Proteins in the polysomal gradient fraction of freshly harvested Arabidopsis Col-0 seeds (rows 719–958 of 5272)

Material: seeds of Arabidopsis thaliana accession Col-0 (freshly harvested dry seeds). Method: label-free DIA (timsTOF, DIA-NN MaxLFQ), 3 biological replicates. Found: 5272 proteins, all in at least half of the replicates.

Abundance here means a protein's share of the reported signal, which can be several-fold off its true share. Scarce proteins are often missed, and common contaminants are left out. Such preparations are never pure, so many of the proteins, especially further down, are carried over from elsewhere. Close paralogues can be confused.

719. Endoglucanase 25 (KOR)  0.019%, annotated in: cell membrane
720. Syntaxin-71 (SYP71)  0.019%, annotated in: membrane
721. Dihydrolipoyllysine-residue succinyltransferase component of 2-oxoglutarate dehydrogenase complex 1, mitochondrial (At5g55070)  0.019%, annotated in: mitochondrion
722. 26S proteasome non-ATPase regulatory subunit 4 homolog (RPN10)  0.019%
723. Translocase of chloroplast 159, chloroplastic (TOC159)  0.019%, annotated in: plastid and chloroplast
724. Proteasome subunit alpha type-1-A (PAF1)  0.019%, annotated in: cytoplasm and nucleus
725. Secondary thiamine-phosphate synthase enzyme (T22I11.11)  0.019%
726. Aldehyde oxidase 4 (AAO4)  0.019%, annotated in: cytoplasm
727. 26S proteasome non-ATPase regulatory subunit 12 homolog B (RPN5B/RPN5A)  0.019%, annotated in: cytoplasm and nucleus
728. Hydroxymethylglutaryl-CoA synthase (HMGS)  0.019%
729. 3-ketoacyl-CoA thiolase 1, peroxisomal (KAT1)  0.019%, annotated in: peroxisome
730. AT4g29480/F17A13_300 (At4g29480)  0.019%
731. Ras-related protein RABA1a (RABA1A)  0.019%, annotated in: cell membrane
732. ATP-dependent zinc metalloprotease FTSH 5, chloroplastic (FTSH5)  0.019%, annotated in: plastid and chloroplast
733. S-adenosylmethionine synthase 2 (SAM2/SAM1/METK4/…)  0.019%, annotated in: cytoplasm
734. At5g24130 (MLE8.5)  0.019%
735. Protein RETICULATA-RELATED 3, chloroplastic (RER3)  0.019%, detected in 2 of 3, annotated in: plastid and chloroplast
736. Dehydrin Xero 1 (XERO1)  0.019%
737. Small ribosomal subunit protein eS7x (RPS7C)  0.019%
738. Probable acyl-CoA dehydrogenase IBR3 (IBR3)  0.019%, annotated in: peroxisome
739. At1g07750/F24B9_13 (At1g07750)  0.019%
740. Small ribosomal subunit protein bS1c (RPS1)  0.019%, annotated in: plastid and chloroplast
741. Aquaporin PIP2-7 (PIP2-7)  0.019%, annotated in: cell membrane
742. Pheophytinase, chloroplastic (PPH)  0.019%, annotated in: plastid and chloroplast
743. Serine hydroxymethyltransferase 4 (SHM4)  0.019%, annotated in: cytoplasm
744. Ribonuclease J (RNJ)  0.019%, annotated in: plastid and chloroplast
745. Reticulon-like protein B4 (RTNLB4)  0.019%, detected in 2 of 3, annotated in: endoplasmic reticulum
746. Phragmoplastin DRP1E (DRP1E)  0.018%, annotated in: cytoplasm and cytoskeleton
747. Prohibitin-3, mitochondrial (PHB3)  0.018%, annotated in: cell membrane and mitochondrion
748. Photosystem I P700 chlorophyll a apoprotein A2 (psaB)  0.018%, annotated in: plastid and chloroplast
749. Cytochrome P450 71A26 (CYP71A26)  0.018%, annotated in: membrane
750. Expressed protein (At2g03510)  0.018%
751. Fasciclin-like arabinogalactan protein 10 (FLA10)  0.018%, annotated in: cell membrane
752. Heat shock 70 kDa protein 17 (HSP70-17)  0.018%, annotated in: endoplasmic reticulum
753. Oxygen-evolving enhancer protein 1-1, chloroplastic (PSBO1/PSBO2)  0.018%, annotated in: plastid and chloroplast
754. Eukaryotic translation initiation factor 3 subunit B (TIF3B1)  0.018%, annotated in: cytoplasm
755. Ras-related protein RABH1b (RABH1B)  0.018%, annotated in: Golgi and cytoplasm
756. Coatomer subunit beta'-1 (At1g79990)  0.018%, annotated in: cytoplasm and Golgi
757. Vesicle-associated protein 1-2 (PVA12)  0.018%, annotated in: endoplasmic reticulum
758. Thioredoxin H3 (TRX3)  0.018%, annotated in: cytoplasm
759. Probable sarcosine oxidase (At2g24580)  0.018%
760. Protein DJ-1 homolog A (DJ1A)  0.018%, annotated in: cytoplasm and cytosol
761. Thiosulfate/3-mercaptopyruvate sulfurtransferase 1, mitochondrial (STR1)  0.018%, annotated in: mitochondrion
762. Transmembrane protein (At3g28720)  0.018%
763. Calcium-transporting ATPase 1, endoplasmic reticulum-type (ECA1/ECA4)  0.018%, annotated in: endoplasmic reticulum
764. Adenylosuccinate synthetase, chloroplastic (PURA)  0.018%, annotated in: plastid and chloroplast
765. Eukaryotic initiation factor 4A-2 (TIF4A-2)  0.018%, annotated in: cytoplasm
766. Chaperone protein dnaJ 3 (ATJ3)  0.018%, annotated in: membrane
767. Dicarboxylate transporter 1, chloroplastic (DIT1)  0.018%, annotated in: plastid and chloroplast
768. Calreticulin-2 (CRT2)  0.018%, annotated in: endoplasmic reticulum
769. Hydroxyproline O-arabinosyltransferase 1 (HPAT1)  0.018%, annotated in: Golgi
770. Methylesterase 10 (MES10)  0.018%
771. UPF0603 protein At1g54780, chloroplastic (At1g54780)  0.018%, annotated in: plastid and chloroplast
772. ATPase 2, plasma membrane-type (AHA2/AHA1)  0.018%, annotated in: cell membrane
773. F7A19.25 protein (At1g14170)  0.018%
774. 2-Cys peroxiredoxin BAS1-like, chloroplastic (At5g06290)  0.018%, annotated in: plastid and chloroplast
775. Cysteine proteinase RD21A (RD21A)  0.018%, annotated in: vacuole and Golgi
776. Cytochrome P450 84A1 (CYP84A1)  0.018%, annotated in: membrane
777. Probable plastid-lipid-associated protein 9, chloroplastic (PAP9)  0.018%, annotated in: plastid and chloroplast
778. Heat shock 70 kDa protein 15 (HSP70-15/HSP70-14)  0.018%, annotated in: cytoplasm and nucleus
779. Pyruvate kinase (MAH20.13)  0.018%
780. Glycine-rich protein / oleosin (MDA7.16)  0.018%
781. Beta-ureidopropionase (PYD3)  0.018%, annotated in: cytoplasm
782. Aconitate hydratase 1 (ACO1)  0.017%, annotated in: cytoplasm and mitochondrion
783. Dihydroorotate dehydrogenase (quinone), mitochondrial (PYRD)  0.017%, annotated in: mitochondrion
784. Tocopherol cyclase, chloroplastic (VTE1)  0.017%, annotated in: plastid and chloroplast
785. F17F16.3 protein (F17F16.3)  0.017%
786. Phosphatidate cytidylyltransferase 2 (CDS2)  0.017%, annotated in: membrane
787. Puromycin-sensitive aminopeptidase (MPA1)  0.017%
788. Berberine bridge enzyme-like 22 (FAD-OXR)  0.017%, annotated in: secreted and cell wall
789. Protein DETOXIFICATION 33 (DTX33)  0.017%, annotated in: membrane
790. Tubulin beta-2 chain (TUBB2/TUBB3)  0.017%, annotated in: cytoplasm and cytoskeleton
791. Indole-3-acetaldehyde oxidase (AAO1)  0.017%, annotated in: cytoplasm
792. Cytochrome f (petA)  0.017%, annotated in: plastid and chloroplast
793. Inosine-5'-monophosphate dehydrogenase 2 (At1g16350)  0.017%, annotated in: cytoplasm
794. Glucose-1-phosphate adenylyltransferase large subunit 1, chloroplastic (ADG2)  0.017%, annotated in: plastid and chloroplast
795. Calcium-dependent lipid-binding protein (CLB)  0.017%, annotated in: nucleus
796. Tubulin beta-5 chain (TUBB5)  0.017%, annotated in: cytoplasm and cytoskeleton
797. Alpha-galactosidase 3 (AGAL3)  0.017%, annotated in: secreted and cell wall
798. Alanine-tRNA ligase (At2g45060)  0.017%
799. ArgH (DUF639) (At2g21720)  0.017%
800. Protein ASPARTIC PROTEASE IN GUARD CELL 1 (ASPG1)  0.017%, annotated in: endoplasmic reticulum
801. Glutathione reductase, cytosolic (At3g24170)  0.017%, annotated in: cytoplasm
802. Phragmoplastin DRP1D (DRP1D/DRP1E)  0.017%, detected in 2 of 3, annotated in: cytoplasm and cytoskeleton
803. Actin-depolymerizing factor 3 (ADF3)  0.017%, annotated in: cytoplasm and cytoskeleton
804. Reticulon-like protein B2 (RTNLB2)  0.017%, detected in 2 of 3, annotated in: endoplasmic reticulum
805. Protein EXORDIUM-like 2 (EXL2)  0.017%, annotated in: secreted and extracellular space
806. L-galactono-1,4-lactone dehydrogenase, mitochondrial (GLDH)  0.017%, annotated in: mitochondrion
807. Succinate dehydrogenase [ubiquinone] flavoprotein subunit 1, mitochondrial (SDH1-1)  0.017%, annotated in: mitochondrion
808. Probable histone H2A variant 3 (At1g52740)  0.017%, annotated in: nucleus and chromosome
809. Small ribosomal subunit protein uS12y (RPS23B)  0.017%
810. Cytochrome c oxidase subunit 6b-1 (COX6B-1)  0.017%, annotated in: mitochondrion
811. Beta-D-xylosidase 4 (BXL4)  0.016%, annotated in: secreted
812. Thylakoid lumenal 29 kDa protein, chloroplastic (TL29)  0.016%, annotated in: plastid and chloroplast
813. Vesicle transport protein (MDA7.6)  0.016%
814. Gamma carbonic anhydrase-like 1, mitochondrial (GAMMACAL1/GAMMACAL2)  0.016%, annotated in: mitochondrion
815. Carbohydrate-binding-like fold (T12C14_60)  0.016%
816. Aconitate hydratase 3, mitochondrial (ACO3)  0.016%, annotated in: mitochondrion and cytoplasm
817. Cullin-1 (CUL1)  0.016%, annotated in: nucleus and cytoplasm
818. At4g01410 (At4g01410)  0.016%
819. External alternative NAD(P)H-ubiquinone oxidoreductase B1, mitochondrial (NDB1)  0.016%, annotated in: mitochondrion and peroxisome
820. Lysine-specific demethylase JMJ30 (JMJ30)  0.016%, annotated in: nucleus and cytoplasm
821. Glucose-1-phosphate adenylyltransferase small subunit, chloroplastic (APS1)  0.016%, annotated in: plastid and chloroplast
822. Vacuolar-sorting receptor 6 (VSR6)  0.016%, detected in 2 of 3, annotated in: membrane and Golgi
823. Acetamidase/Formamidase family protein (At4g37550)  0.016%
824. At4g36190 (At4g36190)  0.016%
825. Probable aldo-keto reductase 2 (AGD2)  0.016%
826. Protein transport protein SEC31 homolog B (SEC31B)  0.016%, annotated in: Golgi and endoplasmic reticulum
827. UTP--glucose-1-phosphate uridylyltransferase 2 (UGP2)  0.016%, annotated in: cytoplasm
828. Fructose-1,6-bisphosphatase, cytosolic (CYFBP)  0.016%, annotated in: cytoplasm and nucleus
829. Transmembrane emp24 domain-containing protein p24delta10 (At1g69460)  0.016%, annotated in: endoplasmic reticulum and Golgi
830. ATP-dependent zinc metalloprotease FTSH 1, chloroplastic (FTSH1/FTSH5)  0.016%, annotated in: plastid and chloroplast
831. Bifunctional inhibitor/lipid-transfer protein/seed storage 2S albumin superfamily protein (At4g30880)  0.016%
832. Hypersensitive-induced response protein 4 (HIR4)  0.016%, annotated in: cell membrane
833. Eukaryotic aspartyl protease family protein (At3g02740)  0.016%
834. Non-specific lipid-transfer protein 8 (LTP8)  0.016%
835. Vesicle-associated membrane protein 727 (VAMP727)  0.016%, annotated in: early endosome membrane and endosome membrane
836. Glutamine synthetase cytosolic isozyme 1-5 (GLN1-5)  0.016%, annotated in: cytoplasm
837. ATP-citrate synthase beta chain protein 1 (ACLB-1/ACLB-2)  0.016%, annotated in: cytoplasm and cytosol
838. 14-3-3-like protein GF14 chi (GRF1)  0.016%, annotated in: nucleus and cytoplasm
839. Derlin-1 (DER1)  0.016%, annotated in: endoplasmic reticulum
840. Probable 2,3-bisphosphoglycerate-independent phosphoglycerate mutase 2 (PGM2)  0.016%, annotated in: cytoplasm
841. Amidophosphoribosyltransferase 1, chloroplastic (ASE1/ASE2)  0.016%, annotated in: plastid and chloroplast
842. 26S proteasome non-ATPase regulatory subunit 7 homolog A (RPN8A/RPN8B)  0.016%
843. Ribulose bisphosphate carboxylase small subunit 1A, chloroplastic (RBCS-1A)  0.016%, annotated in: plastid and chloroplast
844. Desiccation-like protein (At1g47980)  0.016%
845. Golgi apparatus membrane protein-like protein ECHIDNA (ECH)  0.016%, annotated in: Golgi and early endosome membrane
846. Early nodulin-like protein 15 (ENODL15)  0.016%, annotated in: cell membrane
847. Protein CASP (CASP)  0.016%, annotated in: Golgi
848. Fasciclin-like arabinogalactan protein 8 (FLA8)  0.016%, annotated in: cell membrane
849. Ent-kaurene oxidase, chloroplastic (KO)  0.016%, annotated in: plastid and chloroplast
850. Glycerol-3-phosphate dehydrogenase SDP6, mitochondrial (SDP6)  0.015%, annotated in: mitochondrion
851. Eukaryotic translation initiation factor 6-2 (EIF6-2)  0.015%, annotated in: cytoplasm and nucleus
852. Zinc finger CCCH domain-containing protein 2 (TZF4)  0.015%, annotated in: nucleus
853. 7-hydroxymethyl chlorophyll a reductase, chloroplastic (HCAR)  0.015%, annotated in: plastid and chloroplast
854. Alpha/beta-Hydrolases superfamily protein (MWD9.26)  0.015%
855. Histone H2B.8 (At3g53650)  0.015%, annotated in: nucleus and chromosome
856. Protein TRIGALACTOSYLDIACYLGLYCEROL 4, chloroplastic (TGD4)  0.015%, annotated in: plastid and chloroplast
857. Sodium/calcium exchanger NCL (NCL)  0.015%, annotated in: cell membrane and vacuole
858. Translocase of chloroplast 34, chloroplastic (TOC34)  0.015%, annotated in: plastid and chloroplast
859. Protein NRT1/ PTR FAMILY 8.3 (NPF8.3)  0.015%, annotated in: vacuole
860. Protoporphyrinogen oxidase 2, chloroplastic/mitochondrial (PPOX2)  0.015%, annotated in: plastid and chloroplast
861. Probable methyltransferase PMT2 (At1g26850)  0.015%, annotated in: Golgi
862. Pectin acetylesterase 12 (PAE12)  0.015%, annotated in: secreted and cell wall
863. Transmembrane emp24 domain-containing protein p24delta7 (At1g14010)  0.015%, annotated in: endoplasmic reticulum and Golgi
864. Probable pectin methylesterase CGR2 (CGR2)  0.015%, annotated in: Golgi
865. Tubulin beta-4 chain (TUBB4)  0.015%, annotated in: cytoplasm and cytoskeleton
866. Temperature-induced lipocalin-1 (TIL)  0.015%, annotated in: cell membrane and cytoplasm
867. 26S proteasome non-ATPase regulatory subunit 6 homolog (RPN7)  0.015%
868. Polyadenylate-binding protein RBP45B (RBP45B)  0.015%, annotated in: nucleus
869. Coatomer subunit beta-1 (At4g31480)  0.015%, annotated in: cytoplasm and Golgi
870. Protein argonaute 4 (AGO4)  0.015%, annotated in: nucleus and nucleolus
871. T-complex protein 1 subunit epsilon (CCT5)  0.015%, annotated in: cytoplasm
872. Nuclear protein-like (MSJ1.11)  0.015%
873. Plastid division protein PDV2 (PDV2)  0.015%, annotated in: plastid and chloroplast
874. Peroxisomal fatty acid beta-oxidation multifunctional protein AIM1 (AIM1)  0.015%, annotated in: peroxisome
875. Fructose-bisphosphate aldolase 1, chloroplastic (FBA1)  0.015%, annotated in: plastid and chloroplast
876. Flavonoid 3'-monooxygenase (CYP75B1)  0.015%, annotated in: endoplasmic reticulum
877. Serine carboxypeptidase-like 20 (SCPL20)  0.015%, annotated in: secreted
878. Small ribosomal subunit protein eS12y (RPS12C)  0.015%
879. Ras-related protein RABB1c (RABB1C/RABB1B)  0.015%, annotated in: cell membrane
880. Cold shock protein 1 (CSP1)  0.015%, annotated in: nucleus and cytoplasm
881. Glutathione reductase, chloroplastic (EMB2360)  0.015%, annotated in: plastid and chloroplast
882. Hypersensitive-induced response protein 1 (HIR1)  0.015%, annotated in: cell membrane
883. Signal recognition particle receptor subunit beta (MJJ3.7)  0.015%
884. Expansin-like A1 (EXLA1)  0.015%, annotated in: membrane
885. Bet1-like SNARE 1-1 (BET11)  0.015%, annotated in: Golgi and endoplasmic reticulum
886. Phospholipase D alpha 1 (PLDALPHA1)  0.015%, annotated in: cytoplasm and cell membrane
887. Glutamate dehydrogenase 2 (GDH2)  0.015%, annotated in: mitochondrion
888. Arabinosyltransferase XEG113 (XEG113)  0.015%, annotated in: Golgi
889. Protein STRICTOSIDINE SYNTHASE-LIKE 10 (SSL10)  0.015%, annotated in: vacuole
890. AP-4 complex subunit mu (AP4M)  0.015%, annotated in: Golgi and membrane
891. 26S proteasome non-ATPase regulatory subunit 13 homolog B (RPN9B)  0.015%
892. Late embryogenesis abundant protein M17 (M17)  0.015%
893. Small ribosomal subunit protein eS10z (RPS10A)  0.015%, detected in 2 of 3, annotated in: cytoplasm
894. At3g52500 (F22O6_120)  0.015%
895. Probable glucan 1,3-alpha-glucosidase (PSL5)  0.015%, annotated in: endoplasmic reticulum
896. Alanine--tRNA ligase (ALATS)  0.015%, annotated in: mitochondrion and cytoplasm
897. Eukaryotic translation initiation factor 3 subunit I (TIF3I1)  0.015%, annotated in: cytoplasm
898. ARM repeat superfamily protein (KETCH1)  0.015%
899. NADH--cytochrome b5 reductase 1 (CBR1)  0.015%, annotated in: mitochondrion
900. V-type proton ATPase subunit a3 (VHA-a3)  0.015%, annotated in: vacuole
901. Small ribosomal subunit protein bS20c (RPS20)  0.015%, annotated in: plastid and chloroplast
902. DNA-directed RNA polymerase II subunit 2 (NRPB2)  0.015%, annotated in: nucleus
903. Probable 3-hydroxyisobutyrate dehydrogenase-like 1, mitochondrial (At4g29120)  0.015%, annotated in: mitochondrion
904. Beta-D-xylosidase 1 (BXL1)  0.015%, annotated in: secreted and extracellular space
905. Peroxisomal membrane protein 11E (PEX11E)  0.015%, annotated in: peroxisome
906. Dynein beta chain, ciliary protein (At3g21400)  0.014%
907. UDP-glucuronic acid decarboxylase 1 (UXS1)  0.014%, annotated in: Golgi
908. Small ribosomal subunit protein uS11c (rps11)  0.014%, annotated in: plastid and chloroplast
909. Serine carboxypeptidase-like 35 (SCPL35)  0.014%, annotated in: secreted
910. Glyoxylate/succinic semialdehyde reductase 1 (GLYR1)  0.014%, annotated in: cytoplasm and cytosol
911. GDSL esterase/lipase At5g14450 (At5g14450)  0.014%, annotated in: secreted
912. Outer envelope protein 61 (OEP61)  0.014%, annotated in: endoplasmic reticulum and plastid
913. Ras-related protein RABB1b (RABB1B)  0.014%, annotated in: cell membrane
914. Methionine S-methyltransferase (MMT1)  0.014%, annotated in: cytoplasm
915. ER membrane protein complex subunit 1 (At5g11560)  0.014%
916. Isopentenyl-diphosphate Delta-isomerase II, chloroplastic (IPP2)  0.014%, annotated in: plastid and chloroplast
917. AT5g45310/K9E15_9 (At5g45310)  0.014%
918. Aspartyl protease family protein 2 (APF2)  0.014%
919. GPI-anchored adhesin-like protein (MRO11.7)  0.014%
920. T-complex protein 1 subunit zeta 2 (CCT6B/CCT6A)  0.014%, annotated in: cytoplasm
921. Beta-amylase 5 (BAM5)  0.014%, annotated in: cytoplasm
922. Aldehyde dehydrogenase family 2 member B4, mitochondrial (ALDH2B4)  0.014%, annotated in: mitochondrion
923. Protein HEAT-STRESS-ASSOCIATED 32 (HSA32)  0.014%
924. ATP-citrate synthase alpha chain protein 3 (ACLA-3)  0.014%, annotated in: cytoplasm and cytosol
925. Peptidyl-prolyl cis-trans isomerase FKBP62 (FKBP62)  0.014%, annotated in: cytoplasm and nucleus
926. 20 kDa chaperonin, chloroplastic (CPN20)  0.014%, annotated in: plastid and chloroplast
927. Uncharacterized TPR repeat-containing protein At1g05150 (At1g05150)  0.014%
928. Cell wall / vacuolar inhibitor of fructosidase 1 (C/VIF1)  0.014%, annotated in: vacuole
929. Transmembrane emp24 domain-containing protein p24beta2 (At3g07680)  0.014%, annotated in: Golgi
930. Proteasome subunit alpha type-6-B (PAA2)  0.014%, annotated in: cytoplasm and nucleus
931. Inositol-3-phosphate synthase isozyme 2 (IPS2)  0.014%, annotated in: cytoplasm
932. NPL4-like protein 2 (At2g47970)  0.014%
933. Cytochrome b-c1 complex subunit Rieske-1, mitochondrial (UCR1-1/UCR1-2)  0.014%, annotated in: mitochondrion
934. At1g17620/F11A6_23 (At1g17620)  0.014%
935. At4g31830 (At4g31830)  0.014%
936. SOUL heme-binding family protein (SOUL-1)  0.014%, detected in 2 of 3
937. tryptophan synthase (TSBTYPE2)  0.014%
938. PHD finger protein ALFIN-LIKE 7 (AL7/AL6)  0.014%, annotated in: nucleus
939. EMBRYO DEFECTIVE 3147 (EMB3147)  0.014%
940. Small ribosomal subunit protein eS12z (RPS12A)  0.014%
941. NADH dehydrogenase [ubiquinone] 1 alpha subcomplex subunit 9, mitochondrial (At2g20360)  0.014%, annotated in: mitochondrion
942. Aspartate--tRNA ligase 1, cytoplasmic (At4g26870)  0.014%, annotated in: cytoplasm and cytosol
943. Pentatricopeptide repeat-containing protein At4g16390, chloroplastic (P67)  0.014%, detected in 2 of 3, annotated in: plastid and chloroplast
944. Chaperonin CPN60-like 1, mitochondrial (At2g33210)  0.014%, annotated in: mitochondrion
945. Peptidyl-prolyl cis-trans isomerase CYP23 (CYP23)  0.014%, annotated in: endoplasmic reticulum
946. Sucrose synthase 2 (SUS2)  0.014%, annotated in: cytoplasm and plastid membrane
947. F28K20.6 protein (At1g31130)  0.014%
948. Non-specific lipid-transfer protein 4 (LTP4)  0.014%
949. 2-isopropylmalate synthase 1, chloroplastic (IPMS1)  0.014%, annotated in: plastid and chloroplast
950. Protein DELAY OF GERMINATION 1 (DOG1)  0.014%, annotated in: nucleus
951. Zinc finger BED domain-containing protein DAYSLEEPER (HAT)  0.014%, annotated in: nucleus
952. Organellar oligopeptidase A, chloroplastic/mitochondrial (OOP)  0.014%, annotated in: mitochondrion and plastid
953. Developmentally-regulated G-protein 3 (DRG3)  0.014%
954. Alanine--glyoxylate aminotransferase 2 homolog 1, mitochondrial (AGT2)  0.014%, annotated in: mitochondrion
955. Ornithine aminotransferase, mitochondrial (DELTA-OAT)  0.014%, annotated in: mitochondrion
956. Amino acid transporter AVT6A (AVT6A)  0.014%, annotated in: membrane
957. Transcription factor Pur-alpha 1 (PURA1)  0.014%, annotated in: nucleus
958. Pyruvate, phosphate dikinase 1, chloroplastic (PPDK)  0.014%, annotated in: plastid and chloroplast